**Plasma lipids in swim-trained versus sedentary FVB/N mice**

Adult male FVB/N mice swam twice daily for 4 weeks, a regimen that induces physiological cardiac hypertrophy. Their plasma was compared with that of sedentary mice by targeted lipidomics. Blood was drawn by cardiac puncture 3 h after the final swim session, so acute effects of exercise may contribute alongside training.

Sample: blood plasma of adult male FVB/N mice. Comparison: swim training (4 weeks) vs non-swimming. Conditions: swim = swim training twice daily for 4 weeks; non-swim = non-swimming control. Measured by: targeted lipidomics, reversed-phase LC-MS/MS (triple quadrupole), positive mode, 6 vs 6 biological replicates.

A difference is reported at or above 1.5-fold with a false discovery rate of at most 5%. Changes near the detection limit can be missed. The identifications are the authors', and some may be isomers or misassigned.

Of 497 compounds compared, 36 were higher and 69 lower in “swim” than in “non-swim”.

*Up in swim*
• LPC O-22:1 | 2.7×, 6/6 agree, q=2e-05
• CE 16:1 | 2.5×, 6/6 agree, q=0.0003
• CE 16:2 | 2.5×, 6/6 agree, q=0.001
• Desmosterol ester 18:2 | 2.3×, 6/6 agree, q=5e-05
• SM 41:0 | 2.3×, 6/6 agree, q=2e-05
• Desmosterol ester 22:6 | 2.3×, 6/6 agree, q=0.002
• SM 43:2;O2 | 2.2×, 6/6 agree, q=2e-05
• CE 20:5 | 2.2×, 6/6 agree, q=0.001
• SM 43:1 | 2.2×, 6/6 agree, q=3e-05
• HexCer 18:1;O2/16:0 | 2.1×, 6/6 agree, q=0.0005
• Desmosterol ester 20:5 | 2.1×, 6/6 agree, q=9e-05
• PC O-36:0 | 2.1×, 6/6 agree, q=0.0003
• CE 18:3 | 2×, 6/6 agree, q=0.0005
• CE 22:6 | 1.9×, 6/6 agree, q=0.006
• Cer 16:1;O2/16:0 | 1.9×, 6/6 agree, q=0.002
• CE 14:0 | 1.9×, 6/6 agree, q=0.001
• PE P-20:0/18:2 | 1.9×, 6/6 agree, q=0.0008
• Hex2Cer 18:1;O2/16:0 | 1.8×, 6/6 agree, q=0.0002
• LPC O-20:0 | 1.8×, 6/6 agree, q=0.0004
• SM 17:1;O2/16:0 | 1.7×, 6/6 agree, q=0.0002
• Desmosterol ester 20:4 | 1.7×, 6/6 agree, q=0.04
• SM 41:1;O2 | 1.7×, 6/6 agree, q=3e-05
• PE P-20:0/18:1 | 1.7×, 6/6 agree, q=0.02
• CE 24:6 | 1.7×, 6/6 agree, q=0.008
• PI 36:1 | 1.7×, 6/6 agree, q=0.0005
• CE 22:5 | 1.7×, 6/6 agree, q=0.0009
• PI 35:1 | 1.6×, 6/6 agree, q=0.0007
• Desmosterol ester 18:1 | 1.6×, 6/6 agree, q=0.001
• PC O-18:0/18:1 | 1.6×, 6/6 agree, q=0.003
• LPI 18:1 | 1.6×, 6/6 agree, q=0.008
• CE 24:5 | 1.6×, 6/6 agree, q=0.02
• PI 34:1 | 1.5×, 6/6 agree, q=0.002
• PC 15-MHDA_18:1 | 1.5×, 6/6 agree, q=0.0005
• PI 18:0/20:2 | 1.5×, 6/6 agree, q=0.0002
• SM 18:0;O2/16:0 | 1.5×, 6/6 agree, q=0.0002
• SM 35:2;O2 | 1.5×, 6/6 agree, q=0.001

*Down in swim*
• DG 18:2_18:2 | 3×, 6/6 agree, q=0.0003
• DG 18:1_18:2 | 2.8×, 6/6 agree, q=0.0003
• DG 16:0_18:2 | 2.8×, 6/6 agree, q=0.002
• DG 18:2_20:4 | 2.7×, 6/6 agree, q=0.0003
• DG 18:1_18:1 | 2.6×, 6/6 agree, q=0.0007
• TG 14:0_18:2_18:2 | 2.6×, 6/6 agree, q=0.0009
• Cer 18:2;O2/22:0 | 2.5×, 6/6 agree, q=0.0008
• Cer 18:2;O2/24:1 | 2.5×, 6/6 agree, q=3e-05
• DG 18:0_18:1 | 2.5×, 6/6 agree, q=0.0008
• DG 18:0_18:2 | 2.5×, 6/6 agree, q=0.002
• DG 18:1_18:3 | 2.4×, 6/6 agree, q=0.0008
• DG 16:1_18:1 | 2.4×, 6/6 agree, q=0.005
• PC 20:0_20:4 | 2.3×, 6/6 agree, q=3e-05
• DG 16:0_18:1 | 2.2×, 6/6 agree, q=0.007
• Cer 18:1;O2/22:0 | 2.2×, 6/6 agree, q=0.001
• TG 17:0_18:1_18:1 | 2.1×, 6/6 agree, q=0.004
• DG 18:1_20:4 | 2.1×, 6/6 agree, q=0.001
• DG 14:0_18:2 | 2.1×, 6/6 agree, q=0.02
• DG 16:0_20:4 | 2.1×, 6/6 agree, q=0.003
• DG 16:0_22:6 | 2.1×, 6/6 agree, q=0.007
• Cer 18:1;O2/24:1 | 2.1×, 6/6 agree, q=2e-05
• TG 18:0_18:0_18:1 | 2×, 6/6 agree, q=0.04
• Cer 17:1;O2/22:0 | 2×, 6/6 agree, q=0.006
• LPC 22:1 | 1.9×, 6/6 agree, q=4e-05
• TG 18:0_18:1_18:1 | 1.9×, 6/6 agree, q=0.02
• Cer 17:1;O2/24:1 | 1.9×, 6/6 agree, q=0.001
• DG 16:0_22:5 | 1.9×, 6/6 agree, q=0.04
• TG 16:1_18:1_18:2 | 1.9×, 6/6 agree, q=0.0008
• TG 16:1_16:1_18:1 | 1.8×, 6/6 agree, q=0.009
• TG 15:0_18:1_18:1 | 1.8×, 6/6 agree, q=0.006
• DG 18:1_20:3 | 1.8×, 6/6 agree, q=0.008
• TG 18:2_18:2_20:4 | 1.8×, 6/6 agree, q=0.0005
• TG 18:2_18:2_18:2 | 1.8×, 5/6 agree, q=0.04
• PE P-15:0/22:6 | 1.8×, 6/6 agree, q=0.001
• TG 16:0_18:0_18:1 | 1.8×, 5/6 agree, q=0.05
• TG 14:1_18:1_18:1 | 1.8×, 6/6 agree, q=0.01
• PE 18:0_20:4 | 1.8×, 6/6 agree, q=8e-05
• PE P-15:0/20:4 | 1.8×, 6/6 agree, q=0.002
• TG 14:0_16:1_18:2 | 1.8×, 6/6 agree, q=0.03
• TG 16:0_18:2_18:2 | 1.8×, 6/6 agree, q=0.006
• PC 17:0_20:4 | 1.7×, 6/6 agree, q=0.0002
• PC 15:0_20:4 | 1.7×, 6/6 agree, q=3e-05
• TG 16:1_17:0_18:1 | 1.7×, 6/6 agree, q=0.008
• PE 18:1_22:6 | 1.7×, 6/6 agree, q=0.0006
• PE P-18:1/18:2 | 1.7×, 5/6 agree, q=0.04
• PE 16:1_18:2 | 1.7×, 6/6 agree, q=0.0006
• Cer 18:2;O2/18:0 | 1.7×, 5/6 agree, q=0.03
• Cer 18:2;O2/24:0 | 1.7×, 6/6 agree, q=0.004
• PE 17:0_20:4 | 1.7×, 6/6 agree, q=0.0003
• Cer 18:2;O2/20:0 | 1.7×, 6/6 agree, q=0.008
• GM3 18:1;O2/24:1 | 1.7×, 6/6 agree, q=0.003
• PE 16:1_20:4 | 1.6×, 6/6 agree, q=0.001
• TG 18:1_18:1_22:6 | 1.6×, 6/6 agree, q=0.002
• PE 38:5 | 1.6×, 6/6 agree, q=0.0002
• PE 18:0_22:6 | 1.6×, 6/6 agree, q=0.0006
• PE P-18:1/18:1 | 1.6×, 6/6 agree, q=0.02
• PE 18:0_22:5 | 1.6×, 6/6 agree, q=0.001
• TG 18:1_18:1_18:2 | 1.6×, 6/6 agree, q=0.005
• Cer 18:0;O2/24:1 | 1.6×, 6/6 agree, q=0.01
• PC 18:0_20:4 | 1.6×, 6/6 agree, q=0.0003
• PI 20:0_20:4 | 1.6×, 6/6 agree, q=0.02
• TG 16:0_18:1_18:1 | 1.6×, 6/6 agree, q=0.02
• TG 18:1_18:1_18:1 | 1.5×, 6/6 agree, q=0.003
• PE O-16:0/20:4 | 1.5×, 6/6 agree, q=0.001
• DG 18:0_20:4 | 1.5×, 6/6 agree, q=0.02
• PC 16:1_20:4 | 1.5×, 6/6 agree, q=0.0009
• PE 18:1_18:2 | 1.5×, 6/6 agree, q=0.009
• DG 16:0_16:1 | 1.5×, 6/6 agree, q=0.03
• TG 16:0_18:1_18:2 | 1.5×, 6/6 agree, q=0.002

Diacylglycerols dominate the lower rows, together with several ceramides and triglycerides. The higher rows are rich in cholesteryl and desmosterol esters, very-long-chain sphingomyelins and a few ether lipids.